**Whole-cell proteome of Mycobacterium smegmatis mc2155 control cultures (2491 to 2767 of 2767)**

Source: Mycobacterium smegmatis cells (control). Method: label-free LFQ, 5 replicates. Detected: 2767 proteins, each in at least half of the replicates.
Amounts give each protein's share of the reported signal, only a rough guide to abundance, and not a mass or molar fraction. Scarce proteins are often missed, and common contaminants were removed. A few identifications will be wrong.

| Rank | Symbol | Protein | Abundance (ppm) | Seen in |
| --- | --- | --- | --- | --- |
| 2491 | MSMEG_6450 | Uncharacterized protein | 6.8 | 5/5 |
| 2492 | MSMEG_6747 | Oxidoreductase | 6.8 | 4/5 |
| 2493 | MSMEG_1936 | Peptidase metallopeptidase domain-containing protein | 6.8 | 5/5 |
| 2494 | MSMEG_4079 | Putative hydrolase | 6.8 | 5/5 |
| 2495 | MSMEG_1601 | DUF5319 domain-containing protein | 6.8 | 5/5 |
| 2496 | MSMEG_5996 | Acetyl-CoA acetyltransferase | 6.8 | 4/5 |
| 2497 | MSMEG_0823 | Septum formation-related domain-containing protein | 6.8 | 5/5 |
| 2498 | MSMEG_0135 | Virulence factor Mce family protein | 6.7 | 4/5 |
| 2499 | MSMEG_4176 | Activator of Hsp90 ATPase homologue 1/2-like C-terminal domain-containing protein | 6.7 | 3/5 |
| 2500 | MSMEG_6049 | Secreted protein | 6.7 | 5/5 |
| 2501 | hutF | Formiminoglutamate deiminase | 6.7 | 4/5 |
| 2502 | MSMEG_3843 | Benzoylsuccinyl-CoA thiolase | 6.7 | 5/5 |
| 2503 | MSMEG_5924 | Lipoprotein LpqN | 6.7 | 5/5 |
| 2504 | MSMEG_5282 | Transcriptional regulator | 6.7 | 5/5 |
| 2505 | MSMEG_4264 | Transmembrane protein | 6.6 | 5/5 |
| 2506 | MSMEG_0625 | AB hydrolase-1 domain-containing protein | 6.6 | 5/5 |
| 2507 | MSMEG_1254 | DEAD/DEAH box helicase | 6.6 | 5/5 |
| 2508 | MSMEG_0845 | Multisubunit Na+/H+ antiporter | 6.5 | 5/5 |
| 2509 | MSMEG_6475 | SnoaL-like domain-containing protein | 6.5 | 5/5 |
| 2510 | MSMEG_0139 | Mce-family protein mce1f | 6.5 | 5/5 |
| 2511 | MSMEG_2047 | Probable enoyl-CoA hydratase | 6.5 | 5/5 |
| 2512 | MSMEG_4486 | Transcriptional regulator, ArsR family protein | 6.5 | 5/5 |
| 2513 | MSMEG_6236 | Two-component system, regulatory protein | 6.5 | 5/5 |
| 2514 | glnD | Bifunctional uridylyltransferase/uridylyl-removing enzyme | 6.5 | 5/5 |
| 2515 | MSMEG_5542 | Transcriptional regulator, HTH_3 family protein | 6.4 | 5/5 |
| 2516 | MSMEG_6218 | Secreted protein | 6.4 | 5/5 |
| 2517 | MSMEG_2697 | DUF5313 domain-containing protein | 6.4 | 5/5 |
| 2518 | MSMEG_5242 | Diacylglycerol O-acyltransferase | 6.4 | 5/5 |
| 2519 | MSMEG_3115 | Regulatory protein, DeoR | 6.4 | 4/5 |
| 2520 | MSMEG_2642 | DUF2277 domain-containing protein | 6.4 | 3/5 |
| 2521 | MSMEG_6690 | Glutamine amidotransferase class-I | 6.3 | 3/5 |
| 2522 | MSMEG_5212 | Uncharacterized protein | 6.2 | 5/5 |
| 2523 | MSMEG_5116 | DUF309 domain-containing protein | 6.2 | 5/5 |
| 2524 | MSMEG_1043 | GntR-family protein transcriptional regulator | 6.2 | 3/5 |
| 2525 | MSMEG_5307 | TetR-family protein transcriptional regulator | 6.2 | 3/5 |
| 2526 | MSMEG_5521 | Acetyl-CoA acetyltransferase | 6.2 | 5/5 |
| 2527 | MSMEG_0663 | TetR-family protein transcriptional regulator | 6.2 | 5/5 |
| 2528 | MSMEG_6829 | Transcriptional regulatory protein | 6.2 | 4/5 |
| 2529 | MSMEG_3926 | Cation-transporting ATPase Pma1 | 6.1 | 5/5 |
| 2530 | MSMEG_2090 | Cell division protein FtsX | 6.1 | 5/5 |
| 2531 | panE | 2-dehydropantoate 2-reductase | 6.1 | 5/5 |
| 2532 | MSMEG_6563 | Dihydrokaempferol 4-reductase | 6 | 5/5 |
| 2533 | MSMEG_5162 | Cinnamoyl ester hydrolase | 6 | 5/5 |
| 2534 | MSMEG_4347 | SAM dependent carboxyl methyltransferase | 6 | 5/5 |
| 2535 | MSMEG_6899 | Transmembrane protein | 6 | 4/5 |
| 2536 | MSMEG_3016 | Transglutaminase-like domain-containing protein | 6 | 5/5 |
| 2537 | MSMEG_0883 | Amidohydrolase family protein | 5.9 | 5/5 |
| 2538 | MSMEG_2048 | Alcohol dehydrogenase | 5.9 | 5/5 |
| 2539 | MSMEG_6414 | Septum formation-related domain-containing protein | 5.9 | 5/5 |
| 2540 | MSMEG_0504 | Carbohydrate kinase | 5.9 | 4/5 |
| 2541 | MSMEG_6789 | Transcriptional regulator, GntR family protein | 5.8 | 4/5 |
| 2542 | MSMEG_6881 | Transcriptional regulator, GntR family protein | 5.8 | 5/5 |
| 2543 | MSMEG_6197 | Diaminopimelate decarboxylase | 5.8 | 5/5 |
| 2544 | MSMEG_5255 | Transmembrane protein | 5.8 | 5/5 |
| 2545 | MSMEG_2539 | Thiopurine S-methyltransferase (Tpmt) superfamily protein | 5.8 | 4/5 |
| 2546 | MSMEG_0982 | Immunogenic protein | 5.8 | 5/5 |
| 2547 | MSMEG_5416 | LpqU protein | 5.7 | 5/5 |
| 2548 | MSMEG_2402 | Dihydroxyacetone kinase | 5.7 | 5/5 |
| 2549 | MSMEG_6626 | Short-chain dehydrogenase/reductase SDR | 5.7 | 4/5 |
| 2550 | ggt | Gamma-glutamyltransferase | 5.7 | 5/5 |
| 2551 | MSMEG_0257 | Acyl-CoA synthase | 5.7 | 4/5 |
| 2552 | MSMEG_3476 | Peptidase, M48 family protein | 5.7 | 5/5 |
| 2553 | rocD | Ornithine--oxo-acid transaminase | 5.7 | 5/5 |
| 2554 | MSMEG_2066 | SnoaL-like domain-containing protein | 5.6 | 3/5 |
| 2555 | MSMEG_0285 | Transcriptional regulator TetR family protein | 5.6 | 4/5 |
| 2556 | MSMEG_2973 | Peptidyl-prolyl cis-trans isomerase | 5.6 | 5/5 |
| 2557 | MSMEG_3783 | Acyl-CoA dehydrogenase | 5.6 | 5/5 |
| 2558 | MSMEG_5988 | Uncharacterized protein | 5.6 | 5/5 |
| 2559 | MSMEG_6085 | Hydrolase, alpha/beta hydrolase fold family protein | 5.6 | 5/5 |
| 2560 | MSMEG_4661 | Sugar kinase, ribokinase family protein | 5.6 | 5/5 |
| 2561 | MSMEG_4829 | Cytochrome P450 | 5.5 | 5/5 |
| 2562 | MSMEG_2246 | Mycothiol-dependent maleylpyruvate isomerase metal-binding domain-containing protein | 5.5 | 5/5 |
| 2563 | MSMEG_1506 | Transcriptional regulator, TetR family protein | 5.5 | 4/5 |
| 2564 | MSMEG_2554 | Phosphotransferase enzyme family protein | 5.5 | 4/5 |
| 2565 | gpgS | Glucosyl-3-phosphoglycerate synthase | 5.4 | 5/5 |
| 2566 | MSMEG_4110 | 3-hydroxyacyl-CoA dehydrogenase | 5.4 | 5/5 |
| 2567 | MSMEG_3319 | Repressor protein | 5.4 | 5/5 |
| 2568 | MSMEG_4088 | Transposase | 5.4 | 5/5 |
| 2569 | xerD | Tyrosine recombinase XerD | 5.4 | 4/5 |
| 2570 | MSMEG_1806 | MobA-like NTP transferase domain-containing protein | 5.3 | 4/5 |
| 2571 | rpmE | Large ribosomal subunit protein bL31 | 5.3 | 3/5 |
| 2572 | MSMEG_1904 | Acyl-CoA dehydrogenase | 5.3 | 5/5 |
| 2573 | MSMEG_5457 | Shikimate 5-dehydrogenase | 5.3 | 4/5 |
| 2574 | MSMEG_3363 | Regulatory protein, TetR | 5.3 | 4/5 |
| 2575 | MSMEG_3910 | DinB-like domain-containing protein | 5.2 | 3/5 |
| 2576 | MSMEG_2472 | AsnC-family protein transcriptional regulator | 5.2 | 3/5 |
| 2577 | MSMEG_4893 | Putative neutral zinc metallopeptidase | 5.2 | 3/5 |
| 2578 | soxR | Redox-sensitive transcriptional activator SoxR | 5.1 | 5/5 |
| 2579 | MSMEG_4610 | IgiC, putative | 5.1 | 5/5 |
| 2580 | MSMEG_2405 | MarR-family protein transcriptional regulator | 5.1 | 3/5 |
| 2581 | MSMEG_1494 | Transcriptional regulatory protein DegU | 5.1 | 4/5 |
| 2582 | MSMEG_3761 | Putative Clp protease subunit | 5.1 | 5/5 |
| 2583 | MSMEG_5902 | ABC transporter permease | 5.1 | 4/5 |
| 2584 | MSMEG_3636 | Ferric iron-binding periplasmic protein of ABC transporter | 5 | 4/5 |
| 2585 | eccB3 | ESX-3 secretion system ATPase EccB3 | 5 | 5/5 |
| 2586 | MSMEG_1131 | Tryptophan-rich sensory protein | 5 | 5/5 |
| 2587 | MSMEG_4132 | Putative transposase | 5 | 5/5 |
| 2588 | MSMEG_5233 | RmlD substrate binding domain superfamily protein | 4.9 | 3/5 |
| 2589 | MSMEG_4002 | Oxidoreductase, zinc-binding dehydrogenase family protein | 4.9 | 4/5 |
| 2590 | MSMEG_3560 | VOC domain-containing protein | 4.9 | 4/5 |
| 2591 | MSMEG_1074 | Polysaccharide deacetylase | 4.9 | 4/5 |
| 2592 | MSMEG_2926 | Glycine betaine/carnitine/choline transport ATP-binding protein opuCA | 4.9 | 3/5 |
| 2593 | MSMEG_3520 | TetR-family protein transcriptional regulator | 4.9 | 4/5 |
| 2594 | MSMEG_3018 | Transglutaminase domain protein | 4.9 | 5/5 |
| 2595 | MSMEG_2650 | Acyl-CoA dehydrogenase | 4.9 | 3/5 |
| 2596 | MSMEG_5218 | Ester cyclase | 4.9 | 5/5 |
| 2597 | MSMEG_3236 | ABC-type amino acid transport system, permease component | 4.9 | 4/5 |
| 2598 | MSMEG_5522 | Transcriptional Regulator, TetR family protein | 4.7 | 4/5 |
| 2599 | MSMEG_4734 | PE-PPE domain-containing protein | 4.7 | 4/5 |
| 2600 | MSMEG_5001 | Pesticide degrading monooxygenase | 4.7 | 3/5 |
| 2601 | MSMEG_4475 | LppP protein | 4.7 | 3/5 |
| 2602 | MSMEG_4032 | Zinc-binding alcohol dehydrogenase | 4.6 | 5/5 |
| 2603 | mntH | Divalent metal cation transporter MntH | 4.6 | 5/5 |
| 2604 | MSMEG_3318 | Oxidoreductase | 4.6 | 5/5 |
| 2605 | MSMEG_4702 | ABC-type transporter, permease components | 4.6 | 5/5 |
| 2606 | MSMEG_4599 | Uncharacterized protein | 4.6 | 3/5 |
| 2607 | MSMEG_4449 | Putative transcriptional regulator | 4.5 | 5/5 |
| 2608 | MSMEG_5611 | Spore protein | 4.5 | 5/5 |
| 2609 | MSMEG_0101 | Lipid/polyisoprenoid-binding YceI-like domain-containing protein | 4.5 | 5/5 |
| 2610 | MSMEG_6177 | Galactonate dehydratase | 4.4 | 5/5 |
| 2611 | MSMEG_5609 | Dioxygenase | 4.4 | 5/5 |
| 2612 | MSMEG_5491 | Putative acyl-CoA dehydrogenase | 4.4 | 5/5 |
| 2613 | iolG | Inositol 2-dehydrogenase | 4.4 | 5/5 |
| 2614 | MSMEG_3780 | Adenylate and Guanylate cyclase catalytic domain protein | 4.4 | 5/5 |
| 2615 | MSMEG_0886 | Serine/threonine-protein kinase PknD | 4.4 | 4/5 |
| 2616 | MSMEG_5582 | Glucose-6-phosphate 1-dehydrogenase | 4.4 | 3/5 |
| 2617 | MSMEG_6014 | Putative acyl-CoA dehydrogenase | 4.3 | 5/5 |
| 2618 | MSMEG_0118 | Zinc finger CGNR domain-containing protein | 4.3 | 5/5 |
| 2619 | MSMEG_3039 | Monooxygenase | 4.3 | 5/5 |
| 2620 | MSMEG_3218 | Trp region conserved hypothetical membrane protein | 4.2 | 4/5 |
| 2621 | MSMEG_3828 | Glutamine synthetase | 4.2 | 5/5 |
| 2622 | MSMEG_6000 | Short chain dehydrogenase | 4.2 | 4/5 |
| 2623 | MSMEG_5059 | ABC transporter, permease protein SugB | 4.1 | 5/5 |
| 2624 | MSMEG_4662 | Deoxyribose-phosphate aldolase superfamily protein | 4.1 | 5/5 |
| 2625 | MSMEG_5842 | Transmembrane protein | 4.1 | 5/5 |
| 2626 | MSMEG_5584 | Short chain dehydrogenase | 4.1 | 5/5 |
| 2627 | MSMEG_5637 | Penicillin-binding protein 4 | 4.1 | 4/5 |
| 2628 | MSMEG_5693 | Transporter, major facilitator family protein | 4.1 | 5/5 |
| 2629 | MSMEG_1380 | Transcriptional regulator | 4.1 | 5/5 |
| 2630 | MSMEG_0128 | Thioesterase superfamily protein | 4.1 | 5/5 |
| 2631 | MSMEG_1336 | Flavohemoprotein, putative | 4 | 4/5 |
| 2632 | MSMEG_2794 | Transcriptional regulator, GntR family protein | 4 | 5/5 |
| 2633 | MSMEG_2978 | ABC transporter ATP-binding protein | 4 | 3/5 |
| 2634 | MSMEG_4360 | DUF4185 domain-containing protein | 4 | 5/5 |
| 2635 | MSMEG_5469 | Acetyltransferase, GNAT family protein | 4 | 3/5 |
| 2636 | MSMEG_6644 | Malyl-CoA lyase | 4 | 3/5 |
| 2637 | MSMEG_1758 | Uncharacterized protein | 4 | 5/5 |
| 2638 | rhaD | Rhamnulose-1-phosphate aldolase/alcohol dehydrogenase | 4 | 4/5 |
| 2639 | MSMEG_1716 | IS3 family protein element, transposase orfA | 4 | 5/5 |
| 2640 | MSMEG_0226 | MmpS5 protein | 3.9 | 3/5 |
| 2641 | MSMEG_6107 | Limonene 1,2-monooxygenase | 3.9 | 4/5 |
| 2642 | MSMEG_1737 | RNA pseudouridine synthase family protein | 3.9 | 5/5 |
| 2643 | MSMEG_1668 | Pyridoxamine 5-phosphate oxidase family protein | 3.8 | 5/5 |
| 2644 | MSMEG_6784 | Beta-lactamase | 3.8 | 3/5 |
| 2645 | MSMEG_5014 | Copper-translocating P-type ATPase | 3.8 | 3/5 |
| 2646 | MSMEG_1998 | Hydrolase, alpha/beta fold family protein | 3.8 | 4/5 |
| 2647 | MSMEG_4349 | Conserved hypothetical proline rich protein | 3.8 | 3/5 |
| 2648 | eutB | Ethanolamine ammonia-lyase, large subunit | 3.8 | 5/5 |
| 2649 | MSMEG_1790 | Rho termination factor-like N-terminal domain-containing protein | 3.8 | 5/5 |
| 2650 | MSMEG_4767 | Major facilitator superfamily protein permease | 3.8 | 5/5 |
| 2651 | MSMEG_6226 | Transcriptional regulator, PadR family protein domain protein | 3.7 | 4/5 |
| 2652 | MSMEG_6665 | Integral membrane protein | 3.7 | 4/5 |
| 2653 | MSMEG_1418 | RNA polymerase ECF-type sigma factor | 3.7 | 5/5 |
| 2654 | MSMEG_2156 | NmrA-like domain-containing protein | 3.7 | 4/5 |
| 2655 | MSMEG_5913 | Dioxygenase | 3.6 | 3/5 |
| 2656 | MSMEG_1253 | Uncharacterized protein | 3.6 | 5/5 |
| 2657 | MSMEG_3168 | PhenolpthIocerol synthesis type-i polyketide synthase ppse | 3.6 | 4/5 |
| 2658 | MSMEG_6561 | Nonspecific lipid-transfer protein | 3.6 | 5/5 |
| 2659 | MSMEG_3408 | Zinc finger CGNR domain-containing protein | 3.6 | 3/5 |
| 2660 | MSMEG_6224 | Dioxygenase | 3.6 | 4/5 |
| 2661 | MSMEG_2087 | Transporter, small conductance mechanosensitive ion channel (MscS) family protein | 3.6 | 4/5 |
| 2662 | MSMEG_6234 | CBS domain pair protein | 3.5 | 4/5 |
| 2663 | eccD3 | ESX-3 secretion system protein EccD3 | 3.5 | 3/5 |
| 2664 | MSMEG_0014 | Formyl transferase | 3.5 | 4/5 |
| 2665 | MSMEG_3694 | Feruloyl-CoA synthetase | 3.5 | 4/5 |
| 2666 | MSMEG_0316 | Putative NagC regulator | 3.4 | 5/5 |
| 2667 | MSMEG_1297 | Hydroxydechloroatrazine ethylaminohydrolase | 3.4 | 3/5 |
| 2668 | MSMEG_3469 | TetR family protein transcriptional regulator | 3.4 | 3/5 |
| 2669 | MSMEG_2454 | Translation initiation inhibitor | 3.4 | 5/5 |
| 2670 | xfp | Probable phosphoketolase | 3.4 | 4/5 |
| 2671 | MSMEG_3845 | UPF0235 protein MSMEG_3845 | 3.3 | 4/5 |
| 2672 | ruvC | Crossover junction endodeoxyribonuclease RuvC | 3.3 | 4/5 |
| 2673 | MSMEG_0074 | IS1549, transposase | 3.3 | 4/5 |
| 2674 | MSMEG_6275 | DNA polymerase III subunit epsilon | 3.3 | 5/5 |
| 2675 | pcaH | Protocatechuate 3,4-dioxygenase, beta subunit | 3.3 | 5/5 |
| 2676 | MSMEG_4902 | Metal-dependent hydrolase of the beta-lactamase superfamily protein III | 3.3 | 4/5 |
| 2677 | MSMEG_2883 | Feruloyl-CoA synthetase | 3.3 | 5/5 |
| 2678 | MSMEG_6700 | Regulatory protein | 3.3 | 5/5 |
| 2679 | MSMEG_5574 | Substrate binding protein | 3.3 | 5/5 |
| 2680 | murQ | N-acetylmuramic acid 6-phosphate etherase | 3.3 | 3/5 |
| 2681 | MSMEG_6864 | Putative transcription regulator | 3.2 | 5/5 |
| 2682 | MSMEG_3570 | Integral membrane bound transporter domain-containing protein | 3.2 | 4/5 |
| 2683 | recB | RecBCD enzyme subunit RecB | 3.2 | 3/5 |
| 2684 | MSMEG_1493 | Sensor histidine kinase | 3.2 | 3/5 |
| 2685 | MSMEG_6720 | Epoxide hydrolase | 3.1 | 5/5 |
| 2686 | MSMEG_5660 | ABC transporter ATP-binding protein | 3.1 | 4/5 |
| 2687 | MSMEG_5857 | Putative oxidoreductase | 3.1 | 3/5 |
| 2688 | MSMEG_4560 | Periplasmic binding protein | 3.1 | 5/5 |
| 2689 | MSMEG_3651 | Membrane associated protein | 3.1 | 4/5 |
| 2690 | MSMEG_3239 | Two-component system sensor kinase | 3.1 | 4/5 |
| 2691 | MSMEG_5846 | NikQ protein | 3 | 4/5 |
| 2692 | MSMEG_3544 | Luciferase-like domain-containing protein | 3 | 5/5 |
| 2693 | MSMEG_3970 | Glutamyl-tRNA(Gln) amidotransferase subunit A | 3 | 5/5 |
| 2694 | MSMEG_1802 | ChaB protein | 2.9 | 4/5 |
| 2695 | MSMEG_5494 | Acyl-CoA dehydrogenase fadE12 | 2.9 | 4/5 |
| 2696 | MSMEG_1068 | Regulatory protein | 2.9 | 4/5 |
| 2697 | MSMEG_5504 | Conserved secreted protein | 2.9 | 4/5 |
| 2698 | MSMEG_2209 | Transcriptional regulator, GntR family protein | 2.8 | 5/5 |
| 2699 | tag | DNA-3-methyladenine glycosylase I | 2.8 | 3/5 |
| 2700 | MSMEG_1185 | Transcriptional regulator, AsnC family protein | 2.8 | 4/5 |
| 2701 | MSMEG_3988 | Transcriptional regulator, AsnC family protein | 2.8 | 4/5 |
| 2702 | MSMEG_6594 | Amino acid ABC transporter, permease protein, 3-TM region, His/Glu/Gln/Arg/opine | 2.8 | 5/5 |
| 2703 | MSMEG_3014 | MmcQ/YjbR family DNA-binding protein | 2.8 | 3/5 |
| 2704 | MSMEG_5396 | KDP operon transcriptional regulatory protein KdpE | 2.8 | 3/5 |
| 2705 | MSMEG_5858 | 3-oxoacyl-[acyl-carrier-protein] reductase | 2.8 | 3/5 |
| 2706 | MSMEG_4082 | Monoxygenase | 2.8 | 3/5 |
| 2707 | MSMEG_3581 | FabG protein | 2.7 | 4/5 |
| 2708 | MSMEG_2259 | Carbon starvation protein A | 2.7 | 4/5 |
| 2709 | MSMEG_1902 | Transcriptional regulator | 2.7 | 4/5 |
| 2710 | MSMEG_0567 | Selenophosphate synthetase | 2.7 | 3/5 |
| 2711 | MSMEG_1194 | Uncharacterized protein | 2.7 | 5/5 |
| 2712 | MSMEG_4888 | Periplasmic binding proteins and sugar binding domain of the LacI family protein, putative | 2.7 | 5/5 |
| 2713 | MSMEG_2466 | Glutaryl-CoA dehydrogenase | 2.7 | 3/5 |
| 2714 | MSMEG_2867 | 3-ketosteroid dehydrogenase | 2.6 | 4/5 |
| 2715 | MSMEG_1700 | TetR-family protein transcriptional regulator | 2.6 | 3/5 |
| 2716 | MSMEG_2116 | PTS system, glucose-specific IIBC component | 2.6 | 3/5 |
| 2717 | MSMEG_4515 | Putative non-ribosomal peptide synthetase | 2.5 | 4/5 |
| 2718 | MSMEG_3229 | DUF4190 domain-containing protein | 2.5 | 3/5 |
| 2719 | MSMEG_0327 | Aldehyde dehydrogenase | 2.5 | 4/5 |
| 2720 | MSMEG_0906 | DNA-binding protein | 2.5 | 3/5 |
| 2721 | MSMEG_4007 | Oxidoreductase, 2OG-Fe(II) oxygenase family protein | 2.5 | 3/5 |
| 2722 | MSMEG_1125 | Regulatory protein, ArsR | 2.5 | 3/5 |
| 2723 | MSMEG_0290 | Diacylglycerol O-acyltransferase | 2.5 | 4/5 |
| 2724 | MSMEG_6793 | Uncharacterized protein | 2.4 | 5/5 |
| 2725 | MSMEG_4044 | GAF domain protein | 2.4 | 3/5 |
| 2726 | MSMEG_5823 | Conserved membrane-spanning protein | 2.4 | 4/5 |
| 2727 | MSMEG_2036 | Hydrolase, alpha/beta fold family protein | 2.4 | 3/5 |
| 2728 | MSMEG_6062 | Fe uptake system permease | 2.4 | 5/5 |
| 2729 | MSMEG_0505 | Probable sugar ABC transporter, substrate-binding protein, putative | 2.3 | 3/5 |
| 2730 | MSMEG_4710 | Dihydrolipoamide acetyltransferase component of pyruvate dehydrogenase complex | 2.3 | 5/5 |
| 2731 | MSMEG_1012 | Alkaline phosphatase | 2.3 | 4/5 |
| 2732 | MSMEG_3941 | GAF family protein | 2.3 | 5/5 |
| 2733 | MSMEG_3395 | Short chain dehydrogenase | 2.2 | 4/5 |
| 2734 | dinB | DNA polymerase IV | 2.2 | 4/5 |
| 2735 | MSMEG_0523 | DNA-binding protein | 2.2 | 4/5 |
| 2736 | MSMEG_5667 | Phytoene dehydrogenase | 2.2 | 5/5 |
| 2737 | selB | Selenocysteine-specific translation elongation factor | 2.2 | 3/5 |
| 2738 | MSMEG_5264 | GPP34 family phosphoprotein | 2.2 | 3/5 |
| 2739 | MSMEG_6194 | Beta-lactamase related protein | 2.2 | 4/5 |
| 2740 | MSMEG_2897 | CASTOR ACT domain-containing protein | 2.2 | 3/5 |
| 2741 | MSMEG_2797 | LysR-family protein transcriptional regulator | 2.2 | 3/5 |
| 2742 | MSMEG_3862 | FxsA cytoplasmic membrane protein | 2.1 | 3/5 |
| 2743 | tatC | Sec-independent protein translocase protein TatC | 2.1 | 3/5 |
| 2744 | MSMEG_0892 | Uncharacterized protein | 2 | 3/5 |
| 2745 | MSMEG_0184 | Transferase | 1.9 | 3/5 |
| 2746 | MSMEG_5747 | Uncharacterized protein | 1.9 | 3/5 |
| 2747 | MSMEG_6314 | Haloalkane dehalogenase 1 | 1.9 | 4/5 |
| 2748 | MSMEG_3248 | ABC transporter branched chain amino acid transport permease | 1.8 | 4/5 |
| 2749 | MSMEG_4111 | Alpha-methylacyl-CoA racemase | 1.7 | 3/5 |
| 2750 | MSMEG_1107 | Isonitrile hydratase, putative | 1.6 | 5/5 |
| 2751 | irtB | Mycobactin import ATP-binding/permease protein IrtB | 1.5 | 3/5 |
| 2752 | MSMEG_1256 | Uncharacterized protein | 1.4 | 3/5 |
| 2753 | MSMEG_2506 | Carboxyvinyl-carboxyphosphonate phosphorylmutase | 1.3 | 3/5 |
| 2754 | cynS | Cyanate hydratase | 1.3 | 3/5 |
| 2755 | MSMEG_6019 | ABC-type sugar transport system ATPase component | 1.3 | 3/5 |
| 2756 | MSMEG_4076 | Butyryl-CoA dehydrogenase | 1.3 | 3/5 |
| 2757 | MSMEG_3572 | Transcriptional regulator, TetR family protein | 1.2 | 3/5 |
| 2758 | MSMEG_0246 | Sensor-type histidine kinase PrrB | 1.2 | 3/5 |
| 2759 | MSMEG_3930 | [NiFe] hydrogenase, gamma subunit, putative | 1.2 | 3/5 |
| 2760 | MSMEG_1176 | PE-PPE domain-containing protein | 1.1 | 4/5 |
| 2761 | MSMEG_1381 | MmpS5 protein | 1 | 3/5 |
| 2762 | MSMEG_2098 | Fumarylacetoacetate hydrolase family protein | 1 | 3/5 |
| 2763 | MSMEG_2167 | Aminopeptidase, putative | 0.89 | 3/5 |
| 2764 | MSMEG_1379 | FAD dependent oxidoreductase domain-containing protein | 0.87 | 4/5 |
| 2765 | MSMEG_4561 | ABC Fe3+-siderophores transporter, periplasmic binding protein | 0.83 | 5/5 |
| 2766 | MSMEG_5998 | Deazaflavin-dependent nitroreductase family protein | 0.78 | 3/5 |
| 2767 | clgR | Transcriptional regulator ClgR | 0.59 | 3/5 |